## Proteins in conditioned medium of cultured wild-type mouse hepatocytes (rows 1–226 of 1361)

Primary hepatocytes from wild-type mice were cultured without stimulation, and proteins were precipitated from their conditioned medium. These cells serve as the untreated baseline in a study of how the NF-κB subunit c-Rel shapes the liver's response to fibrotic signals.

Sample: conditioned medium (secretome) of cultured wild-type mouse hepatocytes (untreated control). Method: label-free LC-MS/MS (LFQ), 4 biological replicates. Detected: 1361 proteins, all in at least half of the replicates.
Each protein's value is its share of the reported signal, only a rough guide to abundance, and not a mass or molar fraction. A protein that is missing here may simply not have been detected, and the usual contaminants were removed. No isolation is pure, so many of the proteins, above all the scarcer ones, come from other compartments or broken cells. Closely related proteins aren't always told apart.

{"rank": 1, "gene": "Clu", "share (%)": 4.1}
{"rank": 2, "gene": "Ca3", "share (%)": 2.4}
{"rank": 3, "gene": "Gstp1/Gstp2", "share (%)": 2}
{"rank": 4, "gene": "Cps1", "share (%)": 2}
{"rank": 5, "gene": "Fabp1", "share (%)": 1.9}
{"rank": 6, "gene": "Gstm1", "share (%)": 1.7}
{"rank": 7, "gene": "Prdx1", "share (%)": 1.7}
{"rank": 8, "gene": "Hspa8", "share (%)": 1.6}
{"rank": 9, "gene": "Ppia", "share (%)": 1.3}
{"rank": 10, "gene": "Bhmt", "share (%)": 1.3}
{"rank": 11, "gene": "Aldh1a1", "share (%)": 1.3}
{"rank": 12, "gene": "Fn1", "share (%)": 1.2}
{"rank": 13, "gene": "Tubb4b", "share (%)": 1.2}
{"rank": 14, "gene": "Eno1", "share (%)": 1.2}
{"rank": 15, "gene": "Tkt", "share (%)": 1.1}
{"rank": 16, "gene": "Tuba1c", "share (%)": 1}
{"rank": 17, "gene": "Ahcy", "share (%)": 0.97}
{"rank": 18, "gene": "Aldob", "share (%)": 0.95}
{"rank": 19, "gene": "Prdx6", "share (%)": 0.94}
{"rank": 20, "gene": "Eef1a1", "share (%)": 0.94}
{"rank": 21, "gene": "Adh1", "share (%)": 0.89}
{"rank": 22, "gene": "Hsp90ab1", "share (%)": 0.84}
{"rank": 23, "gene": "Arg1", "share (%)": 0.83}
{"rank": 24, "gene": "Ldha", "share (%)": 0.82}
{"rank": 25, "gene": "Actn1", "share (%)": 0.8}
{"rank": 26, "gene": "Ass1", "share (%)": 0.8}
{"rank": 27, "gene": "Pgk1", "share (%)": 0.79}
{"rank": 28, "gene": "Gsta3", "share (%)": 0.76}
{"rank": 29, "gene": "Flnb", "share (%)": 0.71}
{"rank": 30, "gene": "Eef2", "share (%)": 0.7}
{"rank": 31, "gene": "Aldh1l1", "share (%)": 0.7}
{"rank": 32, "gene": "Flna", "share (%)": 0.7}
{"rank": 33, "gene": "Sod1", "share (%)": 0.69}
{"rank": 34, "gene": "Fah", "share (%)": 0.61}
{"rank": 35, "gene": "Actn4", "share (%)": 0.6}
{"rank": 36, "gene": "Nme2", "share (%)": 0.59}
{"rank": 37, "gene": "Mup20", "share (%)": 0.57}
{"rank": 38, "gene": "Myh9", "share (%)": 0.55}
{"rank": 39, "gene": "Got2", "share (%)": 0.54}
{"rank": 40, "gene": "Vcp", "share (%)": 0.54}
{"rank": 41, "gene": "Gapdh", "share (%)": 0.53}
{"rank": 42, "gene": "Sord", "share (%)": 0.51}
{"rank": 43, "gene": "Fbp1", "share (%)": 0.51}
{"rank": 44, "gene": "Cp", "share (%)": 0.49}
{"rank": 45, "gene": "Msn", "share (%)": 0.49}
{"rank": 46, "gene": "Lgals1", "share (%)": 0.48}
{"rank": 47, "gene": "Tpm3", "share (%)": 0.48}
{"rank": 48, "gene": "Otc", "share (%)": 0.45}
{"rank": 49, "gene": "Tpi1", "share (%)": 0.45}
{"rank": 50, "gene": "Gnmt", "share (%)": 0.44}
{"rank": 51, "gene": "Pgd", "share (%)": 0.43}
{"rank": 52, "gene": "Cltc", "share (%)": 0.43}
{"rank": 53, "gene": "Cfl1", "share (%)": 0.42}
{"rank": 54, "gene": "Rgn", "share (%)": 0.42}
{"rank": 55, "gene": "Ftl1", "share (%)": 0.41}
{"rank": 56, "gene": "Esd", "share (%)": 0.39}
{"rank": 57, "gene": "Me1", "share (%)": 0.39}
{"rank": 58, "gene": "Glud1", "share (%)": 0.38}
{"rank": 59, "gene": "Acaa2", "share (%)": 0.38}
{"rank": 60, "gene": "Eif4a1", "share (%)": 0.38}
{"rank": 61, "gene": "Rps27a/Uba52/Ubb/…", "share (%)": 0.37}
{"rank": 62, "gene": "Ywhaz", "share (%)": 0.36}
{"rank": 63, "gene": "Mdh1", "share (%)": 0.35}
{"rank": 64, "gene": "Ywhae", "share (%)": 0.35}
{"rank": 65, "gene": "Gpi", "share (%)": 0.35}
{"rank": 66, "gene": "Selenbp2", "share (%)": 0.35}
{"rank": 67, "gene": "Idh1", "share (%)": 0.34}
{"rank": 68, "gene": "Pfn1", "share (%)": 0.32}
{"rank": 69, "gene": "Taldo1", "share (%)": 0.32}
{"rank": 70, "gene": "Krt18", "share (%)": 0.31}
{"rank": 71, "gene": "Krt8", "share (%)": 0.3}
{"rank": 72, "gene": "Asl", "share (%)": 0.29}
{"rank": 73, "gene": "Hsp90aa1", "share (%)": 0.29}
{"rank": 74, "gene": "Rack1", "share (%)": 0.28}
{"rank": 75, "gene": "Akr1a1", "share (%)": 0.27}
{"rank": 76, "gene": "Ddt", "share (%)": 0.27}
{"rank": 77, "gene": "Tkfc", "share (%)": 0.26}
{"rank": 78, "gene": "Pgam1", "share (%)": 0.26}
{"rank": 79, "gene": "Got1", "share (%)": 0.26}
{"rank": 80, "gene": "Gsta1/Gsta2", "share (%)": 0.25}
{"rank": 81, "gene": "Ncl", "share (%)": 0.25}
{"rank": 82, "gene": "Adh5", "share (%)": 0.24}
{"rank": 83, "gene": "Cct3", "share (%)": 0.24}
{"rank": 84, "gene": "Vim", "share (%)": 0.23}
{"rank": 85, "gene": "Hnrnpa1", "share (%)": 0.23}
{"rank": 86, "gene": "Tagln2", "share (%)": 0.23}
{"rank": 87, "gene": "Mdh2", "share (%)": 0.23}
{"rank": 88, "gene": "Pgm1", "share (%)": 0.23}
{"rank": 89, "gene": "Hgd", "share (%)": 0.23}
{"rank": 90, "gene": "Txnrd1", "share (%)": 0.22}
{"rank": 91, "gene": "Hspa4", "share (%)": 0.22}
{"rank": 92, "gene": "Acat2", "share (%)": 0.22}
{"rank": 93, "gene": "Fth1", "share (%)": 0.22}
{"rank": 94, "gene": "Pls3", "share (%)": 0.22}
{"rank": 95, "gene": "Ywhag", "share (%)": 0.22}
{"rank": 96, "gene": "Dsp", "share (%)": 0.22}
{"rank": 97, "gene": "Wdr1", "share (%)": 0.21}
{"rank": 98, "gene": "Gdi2", "share (%)": 0.21}
{"rank": 99, "gene": "Apoe", "share (%)": 0.21}
{"rank": 100, "gene": "Dbi", "share (%)": 0.21}
{"rank": 101, "gene": "Uroc1", "share (%)": 0.21}
{"rank": 102, "gene": "Aldoa", "share (%)": 0.21}
{"rank": 103, "gene": "Pkm", "share (%)": 0.21}
{"rank": 104, "gene": "Lap3", "share (%)": 0.2}
{"rank": 105, "gene": "Aldh7a1", "share (%)": 0.2}
{"rank": 106, "gene": "Tubb5", "share (%)": 0.19}
{"rank": 107, "gene": "Rpsa", "share (%)": 0.19}
{"rank": 108, "gene": "Rida", "share (%)": 0.19}
{"rank": 109, "gene": "Akr1c6", "share (%)": 0.18}
{"rank": 110, "gene": "Inmt", "share (%)": 0.18}
{"rank": 111, "gene": "P4hb", "share (%)": 0.18}
{"rank": 112, "gene": "Uba1", "share (%)": 0.18}
{"rank": 113, "gene": "Aco1", "share (%)": 0.18}
{"rank": 114, "gene": "Hnrnpa3", "share (%)": 0.18}
{"rank": 115, "gene": "Sardh", "share (%)": 0.18}
{"rank": 116, "gene": "Prdx4", "share (%)": 0.18}
{"rank": 117, "gene": "Pygl", "share (%)": 0.17}
{"rank": 118, "gene": "Glo1", "share (%)": 0.17}
{"rank": 119, "gene": "Ugdh", "share (%)": 0.17}
{"rank": 120, "gene": "Fasn", "share (%)": 0.17}
{"rank": 121, "gene": "Hspd1", "share (%)": 0.17}
{"rank": 122, "gene": "Tpt1", "share (%)": 0.17}
{"rank": 123, "gene": "Eif5a", "share (%)": 0.17}
{"rank": 124, "gene": "Lasp1", "share (%)": 0.17}
{"rank": 125, "gene": "Ephx2", "share (%)": 0.16}
{"rank": 126, "gene": "Hspa5", "share (%)": 0.16}
{"rank": 127, "gene": "Gpx1", "share (%)": 0.16}
{"rank": 128, "gene": "Gclc", "share (%)": 0.16}
{"rank": 129, "gene": "Cstb", "share (%)": 0.16}
{"rank": 130, "gene": "Rps3", "share (%)": 0.16}
{"rank": 131, "gene": "Ppa1", "share (%)": 0.15}
{"rank": 132, "gene": "Txn", "share (%)": 0.15}
{"rank": 133, "gene": "Mup2", "share (%)": 0.15}
{"rank": 134, "gene": "Arhgdia", "share (%)": 0.15}
{"rank": 135, "gene": "Pdia3", "share (%)": 0.15}
{"rank": 136, "gene": "Calr", "share (%)": 0.14}
{"rank": 137, "gene": "Psma1", "share (%)": 0.14}
{"rank": 138, "gene": "Myo3a", "share (%)": 0.14}
{"rank": 139, "gene": "Cth", "share (%)": 0.14}
{"rank": 140, "gene": "Prdx5", "share (%)": 0.14}
{"rank": 141, "gene": "Gsr", "share (%)": 0.14}
{"rank": 142, "gene": "Pa2g4", "share (%)": 0.14}
{"rank": 143, "gene": "Park7", "share (%)": 0.14}
{"rank": 144, "gene": "Gsto1", "share (%)": 0.13}
{"rank": 145, "gene": "Cat", "share (%)": 0.13}
{"rank": 146, "gene": "Psma7", "share (%)": 0.13}
{"rank": 147, "gene": "Gstz1", "share (%)": 0.13}
{"rank": 148, "gene": "Hmgb1", "share (%)": 0.13}
{"rank": 149, "gene": "Ran", "share (%)": 0.12}
{"rank": 150, "gene": "Tgm2", "share (%)": 0.12}
{"rank": 151, "gene": "Blvrb", "share (%)": 0.12}
{"rank": 152, "gene": "Tpm1", "share (%)": 0.12}
{"rank": 153, "gene": "Adk", "share (%)": 0.12}
{"rank": 154, "gene": "Set", "share (%)": 0.12}
{"rank": 155, "gene": "Psma6", "share (%)": 0.12}
{"rank": 156, "gene": "Dmgdh", "share (%)": 0.12}
{"rank": 157, "gene": "Eef1g", "share (%)": 0.12}
{"rank": 158, "gene": "Npm1", "share (%)": 0.12}
{"rank": 159, "gene": "Cndp2", "share (%)": 0.12}
{"rank": 160, "gene": "Rpl5", "share (%)": 0.12}
{"rank": 161, "gene": "Mvp", "share (%)": 0.11}
{"rank": 162, "gene": "Rpl6", "share (%)": 0.11}
{"rank": 163, "gene": "Acly", "share (%)": 0.11}
{"rank": 164, "gene": "Haao", "share (%)": 0.11}
{"rank": 165, "gene": "Rps3a", "share (%)": 0.11}
{"rank": 166, "gene": "Rps4x", "share (%)": 0.11}
{"rank": 167, "gene": "Rpl4", "share (%)": 0.11}
{"rank": 168, "gene": "Ces3a", "share (%)": 0.11}
{"rank": 169, "gene": "Tubb2a", "share (%)": 0.11}
{"rank": 170, "gene": "Hint1", "share (%)": 0.11}
{"rank": 171, "gene": "B2m", "share (%)": 0.11}
{"rank": 172, "gene": "Rpl7", "share (%)": 0.11}
{"rank": 173, "gene": "Tpm4", "share (%)": 0.11}
{"rank": 174, "gene": "Pnp", "share (%)": 0.11}
{"rank": 175, "gene": "Rnh1", "share (%)": 0.11}
{"rank": 176, "gene": "Prdx2", "share (%)": 0.11}
{"rank": 177, "gene": "Anxa5", "share (%)": 0.11}
{"rank": 178, "gene": "Ywhah", "share (%)": 0.11}
{"rank": 179, "gene": "Rpl3", "share (%)": 0.11}
{"rank": 180, "gene": "Mup17", "share (%)": 0.11}
{"rank": 181, "gene": "Cap1", "share (%)": 0.11}
{"rank": 182, "gene": "H4c1", "share (%)": 0.1}
{"rank": 183, "gene": "Rbm3", "share (%)": 0.1}
{"rank": 184, "gene": "S100a11", "share (%)": 0.1}
{"rank": 185, "gene": "Ybx1", "share (%)": 0.1}
{"rank": 186, "gene": "Akr1c13", "share (%)": 0.1}
{"rank": 187, "gene": "Hdgf", "share (%)": 0.1}
{"rank": 188, "gene": "Serpinb6", "share (%)": 0.1}
{"rank": 189, "gene": "Jup", "share (%)": 0.1}
{"rank": 190, "gene": "Aldh2", "share (%)": 0.1}
{"rank": 191, "gene": "Gsta4", "share (%)": 0.1}
{"rank": 192, "gene": "Psma5", "share (%)": 0.1}
{"rank": 193, "gene": "Pebp1", "share (%)": 0.099}
{"rank": 194, "gene": "Ddb1", "share (%)": 0.099}
{"rank": 195, "gene": "Pbld1", "share (%)": 0.098}
{"rank": 196, "gene": "Rps2", "share (%)": 0.097}
{"rank": 197, "gene": "Txnl1", "share (%)": 0.097}
{"rank": 198, "gene": "Uox", "share (%)": 0.096}
{"rank": 199, "gene": "Mif", "share (%)": 0.095}
{"rank": 200, "gene": "Anxa2", "share (%)": 0.094}
{"rank": 201, "gene": "Rplp0", "share (%)": 0.093}
{"rank": 202, "gene": "Sptan1", "share (%)": 0.092}
{"rank": 203, "gene": "Aox3", "share (%)": 0.092}
{"rank": 204, "gene": "Lgals3", "share (%)": 0.092}
{"rank": 205, "gene": "Rps9", "share (%)": 0.091}
{"rank": 206, "gene": "Vcl", "share (%)": 0.09}
{"rank": 207, "gene": "Rps18", "share (%)": 0.09}
{"rank": 208, "gene": "Rpl7a", "share (%)": 0.09}
{"rank": 209, "gene": "Tln1", "share (%)": 0.089}
{"rank": 210, "gene": "Psmb1", "share (%)": 0.089}
{"rank": 211, "gene": "Cct2", "share (%)": 0.089}
{"rank": 212, "gene": "Hpd", "share (%)": 0.088}
{"rank": 213, "gene": "Cnn3", "share (%)": 0.088}
{"rank": 214, "gene": "Psma4", "share (%)": 0.087}
{"rank": 215, "gene": "Gstm2", "share (%)": 0.086}
{"rank": 216, "gene": "Qdpr", "share (%)": 0.084}
{"rank": 217, "gene": "Hal", "share (%)": 0.083}
{"rank": 218, "gene": "Atox1", "share (%)": 0.083}
{"rank": 219, "gene": "Qprt", "share (%)": 0.083}
{"rank": 220, "gene": "Tcp1", "share (%)": 0.083}
{"rank": 221, "gene": "Nit2", "share (%)": 0.082}
{"rank": 222, "gene": "Snd1", "share (%)": 0.081}
{"rank": 223, "gene": "Pklr", "share (%)": 0.081}
{"rank": 224, "gene": "Aco2", "share (%)": 0.081}
{"rank": 225, "gene": "Cct8", "share (%)": 0.081}
{"rank": 226, "gene": "Kpnb1", "share (%)": 0.081}

Clusterin, a secreted chaperone, leads the list, but much of the rest consists of cytosolic and mitochondrial liver enzymes such as carbonic anhydrase 3, Cps1, Fabp1 and Bhmt. This suggests that a good part of the protein in the medium comes from cell leakage or turnover rather than classical secretion. Urea cycle enzymes (Cps1, Arg1, Ass1, Otc) and Mup20 confirm the hepatocyte origin.